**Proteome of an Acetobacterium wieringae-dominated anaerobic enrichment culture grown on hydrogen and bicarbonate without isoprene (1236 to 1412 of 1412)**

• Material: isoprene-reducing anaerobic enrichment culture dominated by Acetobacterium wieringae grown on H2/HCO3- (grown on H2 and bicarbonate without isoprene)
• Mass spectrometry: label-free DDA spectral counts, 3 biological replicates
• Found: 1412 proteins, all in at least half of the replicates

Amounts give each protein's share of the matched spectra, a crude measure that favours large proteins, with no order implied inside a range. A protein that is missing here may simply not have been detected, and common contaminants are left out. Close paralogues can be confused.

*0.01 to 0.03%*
• A0A5D0WIV2 Uncharacterized protein
• ACFO3A_00170 Periplasmic chaperone PpiD from Comamonas nitrativorans
• ACFO3A_01870 Dihydroorotase from Comamonas nitrativorans
• ACFO3A_04910 NAD(P) transhydrogenase subunit alpha from Comamonas nitrativorans
• ACFO3A_05255 Methyl-accepting chemotaxis protein from Comamonas nitrativorans
• ACFO3A_05820 Chemotaxis protein CheA from Comamonas nitrativorans
• ACFO3A_09735 Homoserine dehydrogenase from Comamonas nitrativorans
• ACFO3A_09740 alanine transaminase from Comamonas nitrativorans
• ACFO3A_11605 DUF484 family protein from Comamonas nitrativorans
• ACFO3A_11915 peptidylprolyl isomerase from Comamonas nitrativorans
• ACFO3A_12505 Biopolymer transport protein ExbB from Comamonas nitrativorans
• ACFO3A_14195 DUF349 domain-containing protein from Comamonas nitrativorans
• ACFO3A_14640 HPF/RaiA family ribosome-associated protein from Comamonas nitrativorans
• ACFO3A_15135 Methyl-accepting chemotaxis protein from Comamonas nitrativorans
• acoA_3 Acetoin:2,6-dichlorophenolindophenol oxidoreductase subunit alpha
• ACWI_00960 Putative zinc ribbon domain protein
• ACWI_02050 Glycosyltransferase
• ACWI_02140 GIY-YIG catalytic domain protein
• ACWI_03990 Cobalamin biosynthesis protein CobQ
• ACWI_06060 Secondary thiamine-phosphate synthase enzyme YjbQ
• ACWI_07570 Uncharacterized protein
• ACWI_08040 Flagellar FliJ family protein
• ACWI_08200 Cell wall-active antibiotics response protein
• ACWI_11010 HTH arsR-type domain-containing protein
• ACWI_11070 DUF1638 domain-containing protein
• ACWI_17550 PRC-barrel domain protein
• ACWI_20460 Cupin domain-containing protein
• ACWI_20740 Stress-responsive transcriptional regulator PspC
• ACWI_21000 ABC transporter ATPase
• ACWI_23580 ATPase AAA-type core domain-containing protein
• ACWI_24600 Helix-turn-helix domain-containing protein
• ACWI_28220 Beta-lactamase superfamily domain protein
• ACWI_28920 Permease
• ACWI_29090 Lipase (Class 3)
• ACWI_29370 YlxR family protein
• ACWI_30300 DUF1858 domain-containing protein
• ACWI_34360 Methylcobalamin:coenzyme M methyltransferase
• adk_1 Adenylate kinase
• argS Arginine--tRNA ligase from Delftia acidovorans
• asd Aspartate-semialdehyde dehydrogenase from Comamonas nitrativorans
• atpC_1 V-type ATP synthase subunit C
• atpE_1 V-ATPase E-subunit VatE
• cbiA Cobyrinate a,c-diamide synthase
• cbiD Cobalt-precorrin-5B C(1)-methyltransferase
• cbiE Precorrin-6y C5,15-methyltransferase (Decarboxylating) subunit CbiE
• ccoN cytochrome-c oxidase from Comamonas nitrativorans
• cheY_3 Stage 0 sporulation protein A homolog
• clpX ATP-dependent Clp protease ATP-binding subunit ClpX from Comamonas nitrativorans
• cls Cardiolipin synthase
• cobI Precorrin-2 C(20)-methyltransferase
• ctpF_2 Putative cation-transporting ATPase F
• dapB 4-hydroxy-tetrahydrodipicolinate reductase
• dbpA_2 ATP-dependent RNA helicase DbpA
• dnaJ Chaperone protein DnaJ from Comamonas nitrativorans
• dut Deoxyuridine 5'-triphosphate nucleotidohydrolase
• ecfA1_1 Energy-coupling factor transporter ATP-binding protein EcfA1
• fabG 3-oxoacyl-[acyl-carrier-protein] reductase
• fabG_4 3-oxoacyl-[acyl-carrier-protein] reductase FabG
• fabH Beta-ketoacyl-[acyl-carrier-protein] synthase III
• fdnG Formate dehydrogenase-N subunit alpha from Comamonas nitrativorans
• fliA FliA/WhiG family RNA polymerase sigma factor
• fliF Flagellar M-ring protein
• fliY Flagellar motor switch phosphatase FliY
• focA_1 Putative formate transporter 1
• folE GTP cyclohydrolase 1
• ftsH ATP-dependent zinc metalloprotease FtsH from Comamonas nitrativorans
• ftsZ Cell division protein FtsZ from Comamonas nitrativorans
• FXB42_00205 Amino acid permease
• FXB42_00740 Diguanylate cyclase
• FXB42_02200 GAF domain-containing protein
• FXB42_02215 Proline iminopeptidase
• FXB42_02425 Beta-lactamase family protein
• FXB42_02490 ATP-dependent RNA helicase CshA
• FXB42_03265 MFS transporter
• FXB42_03580 ABC transporter ATP-binding protein
• FXB42_03610 LytR family transcriptional regulator
• FXB42_03680 AtpZ/AtpI family protein
• FXB42_03755 Type IV pilus twitching motility protein PilT
• FXB42_03835 Flavodoxin
• FXB42_04480 Transglutaminase-like domain-containing protein
• FXB42_04840 Flavodoxin family protein
• FXB42_04965 Sporulation initiation inhibitor protein Soj
• FXB42_07325 DUF3578 domain-containing protein
• FXB42_07360 Iron-only hydrogenase system regulator
• FXB42_07685 DNA repair exonuclease
• FXB42_07700 ATP-binding protein
• FXB42_08435 Transcriptional regulator
• FXB42_09190 Stage 0 sporulation protein A homolog
• FXB42_10305 Glycine/betaine ABC transporter substrate-binding protein
• FXB42_11385 Probable multidrug resistance protein NorM
• FXB42_12410 Nitroreductase family protein
• FXB42_13115 Cation-transporting P-type ATPase
• FXB42_13590 nucleoside-diphosphate kinase
• FXB42_14155 Lysophospholipase
• FXB42_14920 HTH-type transcriptional regulatory protein TyrR
• FXB42_15030 Cobalamin-binding protein
• gadB Glutamate decarboxylase
• galU UTP--glucose-1-phosphate uridylyltransferase
• glnA Glutamine synthetase from Comamonas nitrativorans
• gltX Glutamate--tRNA ligase from Delftia acidovorans
• grpE Nucleotide exchange factor GrpE
• grxD Glutaredoxin from Comamonas nitrativorans
• hemZ Coproporphyrinogen dehydrogenase HemZ
• hisB Imidazoleglycerol-phosphate dehydratase
• hslO 33 kDa chaperonin
• htpG Chaperone protein HtpG from Delftia acidovorans
• I6G66_11060 Succinate dehydrogenase iron-sulfur subunit from Delftia acidovorans
• ligA DNA ligase
• livG High-affinity branched-chain amino acid ABC transporter ATP-binding protein LivG from Comamonas nitrativorans
• LNN31_00420 Glycerol-3-phosphate dehydrogenase
• LNN31_00945 GTP-binding DUF697 domain-containing protein
• LNN31_01050 Type II secretion system F family protein
• LNN31_02230 Aldo/keto reductase
• LNN31_02850 Thioesterase family protein
• LNN31_04135 RNA polymerase sigma factor
• LNN31_04275 AbrB/MazE/SpoVT family DNA-binding domain-containing protein
• LNN31_04495 PLP-dependent aminotransferase family protein
• LNN31_04720 Phosphate propanoyltransferase
• LNN31_05635 ATPase
• LNN31_05700 Potassium channel family protein
• LNN31_06250 DUF4355 domain-containing protein
• LNN31_06670 Methyltetrahydrofolate cobalamin methyltransferase
• LNN31_06690 Hsp20/alpha crystallin family protein
• LNN31_07985 LysR family transcriptional regulator
• LNN31_08040 4Fe-4S binding protein
• LNN31_08480 ThiF family adenylyltransferase
• LNN31_09255 DNA translocase FtsK
• LNN31_10175 Clostridial hydrophobic W
• LNN31_10705 Uncharacterized protein
• LNN31_11075 DegT/DnrJ/EryC1/StrS family aminotransferase
• LNN31_12320 DUF4349 domain-containing protein
• LNN31_12805 Lipoprotein
• LNN31_12875 Hemolysin family protein
• LNN31_13100 HD-GYP domain-containing protein
• LNN31_14105 Glycosyltransferase
• LNN31_14910 U32 family peptidase
• LNN31_15055 NUDIX hydrolase
• LNN31_16685 GNAT family N-acetyltransferase
• LNN31_16910 Serpin family protein
• LNN31_17035 Aminotransferase class I/II-fold pyridoxal phosphate-dependent enzyme
• LNN31_18105 GNAT family N-acetyltransferase
• lolD_3 ABC transporter ATP-binding protein
• ltaA L-allo-threonine aldolase
• macB_2 Macrolide export ATP-binding/permease protein MacB
• mgsA Methylglyoxal synthase
• moaC Cyclic pyranopterin monophosphate synthase
• moeB_2 HesA/MoeB/ThiF family protein
• mraZ Transcriptional regulator MraZ
• murE UDP-N-acetylmuramoyl-L-alanyl-D-glutamate--L-lysine ligase
• murF UDP-N-acetylmuramoyl-tripeptide--D-alanyl-D-alanine ligase
• nuoG NADH-quinone oxidoreductase from Comamonas nitrativorans
• purB Adenylosuccinate lyase from Comamonas nitrativorans
• pyrG CTP synthase from Comamonas nitrativorans
• rdgB dITP/XTP pyrophosphatase
• rpiB Ribose 5-phosphate isomerase B
• rplGB 50S ribosomal protein L7
• rpmF Large ribosomal subunit protein bL32
• rpoZ DNA-directed RNA polymerase subunit omega
• rpsK Small ribosomal subunit protein uS11 from Comamonas nitrativorans
• rsgA_3 Small ribosomal subunit biogenesis GTPase RsgA
• rsmB 16S rRNA (cytosine(967)-C(5))-methyltransferase
• speD S-adenosylmethionine decarboxylase proenzyme
• tadA Flp pilus assembly complex ATPase component TadA
• tdcF Putative reactive intermediate deaminase TdcF
• thiG Thiazole synthase
• tktA Transketolase
• trxA Thioredoxin from Comamonas nitrativorans
• trxB Thioredoxin reductase from Comamonas nitrativorans
• tsaD tRNA N6-adenosine threonylcarbamoyltransferase
• ttgR HTH-type transcriptional regulator TtgR
• upp Uracil phosphoribosyltransferase from Comamonas nitrativorans
• uraA Uracil permease
• uvrB UvrABC system protein B
• vanYB_2 D-alanyl-D-alanine carboxypeptidase
• ycfH Putative deoxyribonuclease YcfH
• yjbM GTP pyrophosphokinase YjbM
• yurK Putative HTH-type transcriptional regulator YurK